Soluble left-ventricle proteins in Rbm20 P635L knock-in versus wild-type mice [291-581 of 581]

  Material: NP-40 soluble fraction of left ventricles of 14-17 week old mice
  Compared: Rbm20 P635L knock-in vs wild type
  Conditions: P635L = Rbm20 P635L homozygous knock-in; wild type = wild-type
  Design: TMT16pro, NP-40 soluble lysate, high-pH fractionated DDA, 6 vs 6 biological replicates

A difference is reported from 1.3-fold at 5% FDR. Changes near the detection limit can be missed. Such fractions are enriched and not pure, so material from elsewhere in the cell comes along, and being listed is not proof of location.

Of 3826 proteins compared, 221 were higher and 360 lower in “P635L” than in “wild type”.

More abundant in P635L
gene name	name	fold change	replicates agreeing	q
Rnmt	mRNA cap guanine-N(7) methyltransferase	1.4×	6/6	0.002
Hacl1	2-hydroxyacyl-CoA lyase 1	1.4×	6/6	6e-05
Fbln5	Fibulin-5	1.4×	6/6	0.004
Habp4	Intracellular hyaluronan-binding protein 4	1.4×	6/6	0.003
Magi1	Membrane-associated guanylate kinase, WW and PDZ domain-containing protein 1	1.4×	6/6	0.03
Dkc1	H/ACA ribonucleoprotein complex subunit DKC1	1.4×	6/6	0.02
Ces1c	Carboxylesterase 1C	1.4×	6/6	0.02
Csnk1e	Casein kinase I isoform epsilon	1.4×	6/6	0.01
Tcf25	Ribosome quality control complex subunit TCF25	1.4×	6/6	0.001
Ces1b	Carboxylic ester hydrolase	1.4×	6/6	0.03
Epb42	Protein 4.2	1.4×	6/6	0.02
Prnp	Major prion protein	1.4×	6/6	0.0002
Inpp5j	Phosphatidylinositol 4,5-bisphosphate 5-phosphatase A	1.4×	6/6	0.005
H1-1	Histone H1.1	1.4×	6/6	0.03
Pycr2	Pyrroline-5-carboxylate reductase 2	1.4×	6/6	0.008
Lum	Lumican	1.4×	6/6	0.02
Ubfd1	Ubiquitin domain-containing protein UBFD1	1.4×	6/6	0.009
Asb2	Ankyrin repeat and SOCS box protein 2	1.4×	6/6	5e-05
Inpp5a	Inositol polyphosphate-5-phosphatase A	1.4×	6/6	0.0003
Acaa1a	3-ketoacyl-CoA thiolase A, peroxisomal	1.4×	6/6	0.04
Cd9	CD9 antigen	1.4×	6/6	0.001
Tsnax	Translin-associated protein X	1.4×	6/6	0.002
Nudt18	8-oxo-dGDP phosphatase NUDT18	1.4×	6/6	0.0006
P4ha1	Prolyl 4-hydroxylase subunit alpha-1	1.4×	6/6	0.0005
Olfml3	Olfactomedin-like protein 3	1.4×	6/6	0.008
Rab4b	Ras-related protein Rab-4B	1.4×	6/6	0.0009
Fbl	rRNA 2'-O-methyltransferase fibrillarin	1.4×	6/6	0.004
Ptgfrn	Prostaglandin F2 receptor negative regulator	1.4×	6/6	0.0001
Scfd2	Sec1 family domain-containing protein 2	1.4×	6/6	0.005
Hmgn1	Non-histone chromosomal protein HMG-14	1.4×	6/6	0.02
Acox3	Peroxisomal acyl-coenzyme A oxidase 3	1.4×	6/6	8e-05
Pgd	6-phosphogluconate dehydrogenase, decarboxylating	1.4×	6/6	0.0008
Hnrnph3	Heterogeneous nuclear ribonucleoprotein H3	1.4×	6/6	0.02
Rtn4	Reticulon-4	1.4×	6/6	0.0003
Pfkp	ATP-dependent 6-phosphofructokinase, platelet type	1.4×	6/6	0.0004
Cltb	Clathrin light chain B	1.3×	6/6	0.0008
Ptms	Parathymosin	1.3×	6/6	0.01
Wwc2	Protein WWC2	1.3×	6/6	0.02
Ehd4	EH domain-containing protein 4	1.3×	6/6	0.002
Isyna1	Inositol-3-phosphate synthase 1	1.3×	6/6	0.001
Mvb12b	Multivesicular body subunit 12B	1.3×	6/6	0.007
Adamtsl2	ADAMTS-like protein 2	1.3×	6/6	0.01
Strn	Striatin	1.3×	6/6	0.002
Znf622	Cytoplasmic 60S subunit biogenesis factor ZNF622	1.3×	6/6	0.0008
Csnk1a1	Casein kinase I isoform alpha	1.3×	6/6	0.005
Sbds	Ribosome maturation protein SBDS	1.3×	6/6	0.0001
Dag1	Dystroglycan 1	1.3×	6/6	0.002
Ralbp1	RalA-binding protein 1	1.3×	6/6	0.02
Gnb1	Guanine nucleotide-binding protein G(I)/G(S)/G(T) subunit beta-1	1.3×	6/6	0.004
Lgals1	Galectin-1	1.3×	6/6	0.005
Erp29	Endoplasmic reticulum resident protein 29	1.3×	6/6	0.04
Ccdc124	Coiled-coil domain-containing protein 124	1.3×	6/6	0.008
Lars1	Leucine--tRNA ligase, cytoplasmic	1.3×	6/6	7e-05
Syk	Tyrosine-protein kinase SYK	1.3×	6/6	0.04
Cnpy3	Protein canopy homolog 3	1.3×	6/6	0.007
Klhl41	Kelch-like protein 41	1.3×	6/6	9e-05
Cbx5	Chromobox protein homolog 5	1.3×	6/6	0.005
Col1a1	Collagen alpha-1(I) chain	1.3×	6/6	0.005
Cers4	Ceramide synthase 4	1.3×	6/6	0.02
Pofut2	GDP-fucose protein O-fucosyltransferase 2	1.3×	6/6	0.0004
Cars1	Cysteine--tRNA ligase, cytoplasmic	1.3×	6/6	0.0002
Tagln	Transgelin	1.3×	6/6	0.02
Nop58	Nucleolar protein 58	1.3×	6/6	0.009
Sdcbp	Syntenin-1	1.3×	6/6	0.005
Cul7	Cullin-7	1.3×	6/6	0.002
Asl	Argininosuccinate lyase	1.3×	6/6	0.001
Cmas	N-acylneuraminate cytidylyltransferase	1.3×	6/6	0.005
Farsa	Phenylalanine--tRNA ligase alpha subunit	1.3×	6/6	0.003
Anxa1	Annexin A1	1.3×	6/6	0.001
Ero1a	ERO1-like protein alpha	1.3×	6/6	0.006
Anxa5	Annexin A5	1.3×	6/6	0.01
Vim	Vimentin	1.3×	6/6	0.001
Mthfd1l	Monofunctional C1-tetrahydrofolate synthase, mitochondrial	1.3×	6/6	0.01
Galk1	Galactokinase	1.3×	6/6	0.0004
Nars1	Asparagine--tRNA ligase, cytoplasmic	1.3×	6/6	0.001
Rabac1	Prenylated Rab acceptor protein 1	1.3×	5/6	0.04

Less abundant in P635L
gene	protein name	fold change	replicates agreeing	q
Isoc1	Isochorismatase domain-containing protein 1	1.5×	6/6	0.0006
Scamp1	Secretory carrier-associated membrane protein 1	1.5×	6/6	0.0009
Uqcrc1	Cytochrome b-c1 complex subunit 1, mitochondrial	1.5×	6/6	7e-05
Tomm40l	Mitochondrial import receptor subunit TOM40B	1.5×	6/6	0.005
Abcb8	Mitochondrial potassium channel ATP-binding subunit	1.5×	6/6	0.0009
Cox7a1	Cytochrome c oxidase subunit 7A1, mitochondrial	1.5×	6/6	0.001
Slc25a22	Mitochondrial glutamate carrier 1	1.5×	6/6	0.001
Atl2	Atlastin-2	1.5×	6/6	0.0005
Sccpdh	Saccharopine dehydrogenase-like oxidoreductase	1.5×	6/6	2e-05
Atp5mf	ATP synthase F(0) complex subunit f, mitochondrial	1.5×	6/6	7e-05
Fgg	Fibrinogen gamma chain	1.5×	6/6	0.02
Ndufb4	NADH dehydrogenase [ubiquinone] 1 beta subcomplex subunit 4	1.5×	6/6	0.0002
Prkaa2	5'-AMP-activated protein kinase catalytic subunit alpha-2	1.5×	6/6	0.0005
Lrrc39	Leucine-rich repeat-containing protein 39	1.5×	6/6	0.02
Atp5pd	ATP synthase peripheral stalk subunit d, mitochondrial	1.5×	6/6	0.004
Cd5l	CD5 antigen-like	1.5×	6/6	0.003
Casz1	Zinc finger protein castor homolog 1	1.5×	6/6	0.002
Gadd45gip1	Large ribosomal subunit protein mL64	1.5×	6/6	0.0003
Atp5pb	ATP synthase peripheral stalk subunit b, mitochondrial	1.5×	6/6	0.009
Gls	Glutaminase kidney isoform, mitochondrial	1.5×	6/6	3e-05
Ntn1	Netrin-1	1.5×	6/6	0.0003
Plxnb1	Plexin-B1	1.5×	6/6	0.001
Ndufs1	NADH-ubiquinone oxidoreductase 75 kDa subunit, mitochondrial	1.5×	6/6	6e-05
Rhot2	Mitochondrial Rho GTPase 2	1.5×	6/6	0.03
2700097O09Rik	RIKEN cDNA 2700097O09 gene	1.5×	6/6	0.002
Bin2	Bridging integrator 2	1.5×	6/6	0.04
Rab5b	Ras-related protein Rab-5B	1.5×	6/6	0.0001
Uqcrfs1	Cytochrome b-c1 complex subunit Rieske, mitochondrial	1.5×	6/6	0.0008
Sucla2	Succinate--CoA ligase [ADP-forming] subunit beta, mitochondrial	1.5×	6/6	0.0001
Dnm1l	Dynamin-1-like protein	1.5×	6/6	0.05
Aldh5a1	Succinate-semialdehyde dehydrogenase, mitochondrial	1.5×	6/6	0.0001
Suox	Sulfite oxidase, mitochondrial	1.5×	6/6	0.0001
Mtnd5	NADH-ubiquinone oxidoreductase chain 5	1.5×	6/6	0.0004
Sdha	Succinate dehydrogenase [ubiquinone] flavoprotein subunit, mitochondrial	1.5×	6/6	7e-05
Eif2s3y	Eukaryotic translation initiation factor 2 subunit 3, Y-linked	1.5×	6/6	0.01
Atp5f1e	ATP synthase F(1) complex subunit epsilon, mitochondrial	1.5×	6/6	0.005
Emc7	Endoplasmic reticulum membrane protein complex subunit 7	1.5×	6/6	0.007
Mrpl14	Large ribosomal subunit protein uL14m	1.5×	6/6	0.004
Rraga	Ras-related GTP-binding protein A	1.5×	6/6	0.005
Cox5a	Cytochrome c oxidase subunit 5A, mitochondrial	1.5×	6/6	7e-05
Pdhx	Pyruvate dehydrogenase protein X component, mitochondrial	1.4×	6/6	8e-06
Slc25a11	Mitochondrial 2-oxoglutarate/malate carrier protein	1.4×	6/6	0.005
Cisd1	CDGSH iron-sulfur domain-containing protein 1	1.4×	6/6	0.03
Supv3l1	ATP-dependent RNA helicase SUPV3L1, mitochondrial	1.4×	6/6	0.01
Uck2	Uridine-cytidine kinase 2	1.4×	6/6	0.0009
Coq6	Ubiquinone biosynthesis monooxygenase COQ6, mitochondrial	1.4×	6/6	0.0001
Hrc	Histidine-rich calcium-binding protein	1.4×	6/6	0.004
Mccc1	Methylcrotonoyl-CoA carboxylase subunit alpha, mitochondrial	1.4×	6/6	5e-05
Pdpr	Pyruvate dehydrogenase phosphatase regulatory subunit, mitochondrial	1.4×	6/6	2e-05
Lpl	Lipoprotein lipase	1.4×	6/6	0.0001
Hspd1	60 kDa heat shock protein, mitochondrial	1.4×	6/6	7e-05
Ndufa13	NADH dehydrogenase [ubiquinone] 1 alpha subcomplex subunit 13	1.4×	6/6	0.001
Atp1a2	Sodium/potassium-transporting ATPase subunit alpha-2	1.4×	6/6	0.002
Ndufv1	NADH dehydrogenase [ubiquinone] flavoprotein 1, mitochondrial	1.4×	6/6	0.0002
Hhatl	Protein-cysteine N-palmitoyltransferase HHAT-like protein	1.4×	6/6	0.004
Atpaf2	ATP synthase mitochondrial F1 complex assembly factor 2	1.4×	6/6	0.005
Phb1	Prohibitin 1	1.4×	6/6	0.004
Ccdc47	PAT complex subunit CCDC47	1.4×	6/6	0.006
Ndufb3	NADH dehydrogenase [ubiquinone] 1 beta subcomplex subunit 3	1.4×	6/6	0.002
Taco1	Translational activator of cytochrome c oxidase 1	1.4×	6/6	0.0004
Ndufa5	NADH dehydrogenase [ubiquinone] 1 alpha subcomplex subunit 5	1.4×	5/5	0.05
Mterf2	Transcription termination factor 2, mitochondrial	1.4×	6/6	6e-05
Acacb	Acetyl-CoA carboxylase 2	1.4×	6/6	0.02
Aldh4a1	Delta-1-pyrroline-5-carboxylate dehydrogenase, mitochondrial	1.4×	6/6	0.0009
Ptcd2	Pentatricopeptide repeat-containing protein 2, mitochondrial	1.4×	6/6	0.002
Nipsnap2	Protein NipSnap homolog 2	1.4×	6/6	0.0007
Ndufa4	Cytochrome c oxidase subunit NDUFA4	1.4×	6/6	0.001
Rab3a	Ras-related protein Rab-3A	1.4×	6/6	0.0002
Mfn2	Mitofusin-2	1.4×	6/6	0.0005
Pex3	Peroxisomal biogenesis factor 3	1.4×	6/6	0.04
Gimap4	GTPase IMAP family member 4	1.4×	6/6	0.02
Mapk8ip3	C-Jun-amino-terminal kinase-interacting protein 3	1.4×	6/6	0.006
Nceh1	Neutral cholesterol ester hydrolase 1	1.4×	6/6	0.006
Dhdh	Trans-1,2-dihydrobenzene-1,2-diol dehydrogenase	1.4×	6/6	0.001
Atpaf1	ATP synthase mitochondrial F1 complex assembly factor 1	1.4×	6/6	0.0003
Slc25a3	Solute carrier family 25 member 3	1.4×	6/6	3e-05
Hspe1	10 kDa heat shock protein, mitochondrial	1.4×	6/6	0.0005
Cpt1a	Carnitine O-palmitoyltransferase 1, liver isoform	1.4×	6/6	0.005
Tmem186	Transmembrane protein 186	1.4×	6/6	0.004
Rbp4	Retinol-binding protein 4	1.4×	6/6	0.003
Atp5f1d	ATP synthase F(1) complex subunit delta, mitochondrial	1.4×	6/6	0.009
Abcd3	ATP-binding cassette sub-family D member 3	1.4×	6/6	0.04
Etfb	Electron transfer flavoprotein subunit beta	1.4×	6/6	0.001
Atad1	Outer mitochondrial transmembrane helix translocase	1.4×	6/6	0.0001
Atp1b1	Sodium/potassium-transporting ATPase subunit beta-1	1.4×	6/6	0.004
TCAIM	T-cell activation inhibitor, mitochondrial	1.4×	6/6	0.0002
Ppp1r3a	Protein phosphatase 1 regulatory subunit 3A	1.4×	6/6	0.0002
Ndufs7	NADH dehydrogenase [ubiquinone] iron-sulfur protein 7, mitochondrial	1.4×	6/6	0.003
Pcca	Propionyl-CoA carboxylase alpha chain, mitochondrial	1.4×	6/6	0.0001
Cox6c	Cytochrome c oxidase subunit 6C	1.4×	6/6	0.001
Abcb10	ATP-binding cassette sub-family B member 10, mitochondrial	1.4×	6/6	0.0002
Agk	Acylglycerol kinase, mitochondrial	1.4×	6/6	0.01
Mrm1	rRNA methyltransferase 1, mitochondrial	1.4×	6/6	0.0001
Slc25a35	Solute carrier family 25 member 35	1.4×	6/6	0.002
Dhodh	Dihydroorotate dehydrogenase (quinone), mitochondrial	1.4×	6/6	0.003
Rufy1	RUN and FYVE domain-containing protein 1	1.4×	6/6	0.005
Erlin2	Erlin-2	1.4×	6/6	0.006
Rab18	Ras-related protein Rab-18	1.4×	6/6	0.0001
Oxa1l	Mitochondrial inner membrane protein OXA1L	1.4×	6/6	0.0004
Tmem143	Transmembrane protein 143	1.4×	6/6	0.005
Wdr41	WD repeat-containing protein 41	1.4×	6/6	0.03
Bpnt2	Golgi-resident adenosine 3',5'-bisphosphate 3'-phosphatase	1.4×	6/6	0.002
Mrpl15	Large ribosomal subunit protein uL15m	1.4×	6/6	0.001
Pals2	Protein PALS2	1.4×	6/6	0.0002
Chchd3	MICOS complex subunit Mic19	1.4×	6/6	0.004
Dab2	Disabled homolog 2	1.4×	6/6	0.02
Vldlr	Very low-density lipoprotein receptor	1.4×	6/6	0.0003
Ccdc8	Coiled-coil domain-containing protein 8 homolog	1.4×	6/6	0.01
Atp5mk	ATP synthase F(0) complex subunit k, mitochondrial	1.4×	6/6	0.02
Hint3	Adenosine 5'-monophosphoramidase HINT3	1.4×	6/6	0.03
Mccc2	Methylcrotonoyl-CoA carboxylase beta chain, mitochondrial	1.4×	6/6	0.0003
Ndufa11	NADH dehydrogenase [ubiquinone] 1 alpha subcomplex subunit 11	1.4×	6/6	0.004
Ppip5k1	Inositol hexakisphosphate and diphosphoinositol-pentakisphosphate kinase 1	1.4×	6/6	0.009
Mars2	Methionine--tRNA ligase, mitochondrial	1.4×	6/6	0.0003
Mto1	5-taurinomethyluridine-[tRNA] synthase subunit MTO1, mitochondrial	1.4×	6/6	0.0003
Mrpl40	Large ribosomal subunit protein mL40	1.4×	6/6	0.0004
Tacc2	Transforming acidic coiled-coil-containing protein 2	1.4×	6/6	0.0004
Tnfaip8	Tumor necrosis factor alpha-induced protein 8	1.4×	6/6	0.004
Cisd3	CDGSH iron-sulfur domain-containing protein 3, mitochondrial	1.4×	6/6	0.003
Bcat2	Branched-chain-amino-acid aminotransferase, mitochondrial	1.4×	6/6	0.002
Gpaa1	GPI-anchor transamidase component GPAA1	1.4×	6/6	0.03
Gsto1	Glutathione S-transferase omega-1	1.4×	6/6	0.0007
Glud1	Glutamate dehydrogenase 1, mitochondrial	1.4×	6/6	0.002
Pcmtd1	Protein-L-isoaspartate O-methyltransferase domain-containing protein 1	1.4×	6/6	0.008
Iba57	Iron-sulfur cluster assembly factor IBA57, mitochondrial	1.4×	6/6	4e-05
Coq5	2-methoxy-6-polyprenyl-1,4-benzoquinol methylase, mitochondrial	1.4×	6/6	0.0003
Bcl2l13	Bcl-2-like protein 13	1.4×	6/6	0.02
Ndufaf4	NADH dehydrogenase [ubiquinone] 1 alpha subcomplex assembly factor 4	1.4×	6/6	0.002
Aldh2	Aldehyde dehydrogenase, mitochondrial	1.4×	6/6	0.002
Apool	MICOS complex subunit Mic27	1.4×	6/6	0.004
Timm44	Mitochondrial import inner membrane translocase subunit TIM44	1.4×	6/6	0.0005
Ttc19	Tetratricopeptide repeat protein 19, mitochondrial	1.4×	6/6	0.003
Abhd18	Protein ABHD18	1.4×	6/6	0.002
Magt1	Dolichyl-diphosphooligosaccharide--protein glycosyltransferase subunit MAGT1	1.4×	6/6	0.005
Timm50	Mitochondrial import inner membrane translocase subunit TIM50	1.4×	6/6	0.0002
Acsl1	Long-chain-fatty-acid--CoA ligase 1	1.3×	6/6	0.005
Mrps18a	Large ribosomal subunit protein mL66	1.3×	6/6	0.004
Ndufa8	NADH dehydrogenase [ubiquinone] 1 alpha subcomplex subunit 8	1.3×	6/6	0.005
Ndufs8	NADH dehydrogenase [ubiquinone] iron-sulfur protein 8, mitochondrial	1.3×	6/6	0.0007
Slc2a4	Solute carrier family 2, facilitated glucose transporter member 4	1.3×	6/6	0.003
Gcat	2-amino-3-ketobutyrate coenzyme A ligase, mitochondrial	1.3×	6/6	0.001
Ehd2	EH domain-containing protein 2	1.3×	6/6	0.02
Optn	Optineurin	1.3×	6/6	0.02
Coq7	NADPH-dependent 3-demethoxyubiquinone 3-hydroxylase, mitochondrial	1.3×	6/6	0.0002
Spart	Spartin	1.3×	6/6	0.04
St13	Hsc70-interacting protein	1.3×	6/6	0.007
Auh	Methylglutaconyl-CoA hydratase, mitochondrial	1.3×	6/6	0.0004
Hadha	Trifunctional enzyme subunit alpha, mitochondrial	1.3×	6/6	0.0007
Pisd	Phosphatidylserine decarboxylase proenzyme, mitochondrial	1.3×	6/6	0.003
Uqcrc2	Cytochrome b-c1 complex subunit 2, mitochondrial	1.3×	6/6	0.0008
Fhod1	FH1/FH2 domain-containing protein 1	1.3×	6/6	0.03
Tha1	L-threonine aldolase	1.3×	6/6	0.0005
Mtm1	Myotubularin	1.3×	6/6	0.002
Mrpl45	Large ribosomal subunit protein mL45	1.3×	6/6	0.004
Timm29	Mitochondrial import inner membrane translocase subunit Tim29	1.3×	6/6	0.006
Cyc1	Cytochrome c1, heme protein, mitochondrial	1.3×	6/6	0.003
As3mt	Arsenite methyltransferase	1.3×	6/6	0.02
Mmaa	Methylmalonic aciduria type A homolog, mitochondrial	1.3×	6/6	0.02
Decr1	2,4-dienoyl-CoA reductase [(3E)-enoyl-CoA-producing], mitochondrial	1.3×	6/6	0.004
Nudt6	Nucleoside diphosphate-linked moiety X motif 6	1.3×	6/6	0.0006
Rmdn1	Regulator of microtubule dynamics protein 1	1.3×	6/6	0.005
Pdk1	[Pyruvate dehydrogenase (acetyl-transferring)] kinase isozyme 1, mitochondrial	1.3×	6/6	9e-05
Ndufa12	NADH dehydrogenase [ubiquinone] 1 alpha subcomplex subunit 12	1.3×	6/6	0.002
Epha4	Ephrin type-A receptor 4	1.3×	6/6	0.02
Epdr1	Mammalian ependymin-related protein 1	1.3×	6/6	0.004
Sod2	Superoxide dismutase [Mn], mitochondrial	1.3×	6/6	0.03
Cox4i1	Cytochrome c oxidase subunit 4 isoform 1, mitochondrial	1.3×	6/6	0.001
Pafah2	Platelet-activating factor acetylhydrolase 2, cytoplasmic	1.3×	6/6	0.05
Art1	GPI-linked NAD(P)(+)--arginine ADP-ribosyltransferase 1	1.3×	6/6	0.002
Ankrd13a	Ankyrin repeat domain-containing protein 13A	1.3×	6/6	0.02
Pyurf	Protein preY, mitochondrial	1.3×	6/6	0.003
Rab14	Ras-related protein Rab-14	1.3×	6/6	0.002
Etfa	Electron transfer flavoprotein subunit alpha, mitochondrial	1.3×	6/6	0.001
Mrpl38	Large ribosomal subunit protein mL38	1.3×	6/6	0.001
Acadvl	Very long-chain specific acyl-CoA dehydrogenase, mitochondrial	1.3×	6/6	0.004
Las1l	Ribosomal biogenesis protein LAS1L	1.3×	6/6	0.04
Tomm70	Mitochondrial import receptor subunit TOM70	1.3×	6/6	0.002
Limch1	LIM and calponin homology domains-containing protein 1	1.3×	6/6	0.001
Pc	Pyruvate carboxylase, mitochondrial	1.3×	6/6	0.0003
Tfrc	Transferrin receptor protein 1	1.3×	6/6	0.002
Fars2	Phenylalanine--tRNA ligase, mitochondrial	1.3×	6/6	0.0005
Arhgap31	Rho GTPase-activating protein 31	1.3×	6/6	0.03
Nomo1	BOS complex subunit NOMO1	1.3×	6/6	0.01
Foxred1	FAD-dependent oxidoreductase domain-containing protein 1	1.3×	6/6	0.009
Mrpl47	Large ribosomal subunit protein uL29m	1.3×	6/6	0.003
Fabp3	Fatty acid-binding protein, heart	1.3×	6/6	0.002
Lipt2	Octanoyl-[acyl-carrier-protein]:protein N-octanoyltransferase LIPT2, mitochondrial	1.3×	6/6	0.001
Dmac1	Distal membrane-arm assembly complex protein 1	1.3×	6/6	0.002
Mri1	Methylthioribose-1-phosphate isomerase	1.3×	5/6	0.03
Clu	Clusterin	1.3×	6/6	0.04
Pdf	Peptide deformylase, mitochondrial	1.3×	6/6	0.03
Ndufc2	NADH dehydrogenase [ubiquinone] 1 subunit C2	1.3×	6/6	0.02
Wars2	Tryptophan--tRNA ligase, mitochondrial	1.3×	6/6	0.005
Guf1	Translation factor Guf1, mitochondrial	1.3×	6/6	0.003
Rdh14	Retinol dehydrogenase 14	1.3×	6/6	0.001
Usp14	Ubiquitin carboxyl-terminal hydrolase 14	1.3×	6/6	0.001
Crat	Carnitine O-acetyltransferase	1.3×	6/6	0.002
Mrpl39	Large ribosomal subunit protein mL39	1.3×	6/6	0.007
Nampt	Nicotinamide phosphoribosyltransferase	1.3×	6/6	0.002
Hook3	Protein Hook homolog 3	1.3×	6/6	0.02
Adck1	AarF domain-containing protein kinase 1	1.3×	6/6	0.003
Canx	Calnexin	1.3×	6/6	0.008
Endog	Endonuclease G, mitochondrial	1.3×	6/6	0.03
Atp1a1	Sodium/potassium-transporting ATPase subunit alpha-1	1.3×	6/6	0.01
Ndufb9	NADH dehydrogenase [ubiquinone] 1 beta subcomplex subunit 9	1.3×	6/6	0.002
Ndufa2	NADH dehydrogenase [ubiquinone] 1 alpha subcomplex subunit 2	1.3×	6/6	0.002
Ndufa6	NADH dehydrogenase [ubiquinone] 1 alpha subcomplex subunit 6	1.3×	6/6	0.03
Ak4	Adenylate kinase 4, mitochondrial	1.3×	5/6	0.03
Vps13c	Intermembrane lipid transfer protein VPS13C	1.3×	6/6	0.01
Ak2	Adenylate kinase 2, mitochondrial	1.3×	6/6	0.004
Ehd1	EH domain-containing protein 1	1.3×	6/6	0.005
Atp5f1b	ATP synthase F(1) complex catalytic subunit beta, mitochondrial	1.3×	6/6	0.006
Gbp9	Guanylate-binding protein 9	1.3×	6/6	0.004
Tmlhe	Trimethyllysine dioxygenase, mitochondrial	1.3×	6/6	0.001
Cpt2	Carnitine O-palmitoyltransferase 2, mitochondrial	1.3×	6/6	0.007